## TGGT1_258580, rhoptry protein ROP17 in Toxoplasma gondii

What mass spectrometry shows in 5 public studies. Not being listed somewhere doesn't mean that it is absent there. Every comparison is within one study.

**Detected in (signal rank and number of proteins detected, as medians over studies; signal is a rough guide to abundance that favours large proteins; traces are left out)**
tachyzoites — #170 of 4400 (3 studies, 140 to 190)
cultured cells — #250 of 2600 (1 study)

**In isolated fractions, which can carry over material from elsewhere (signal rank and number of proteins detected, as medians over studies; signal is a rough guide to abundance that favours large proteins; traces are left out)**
tachyzoites, cytoskeleton — #150 of 980 (1 study)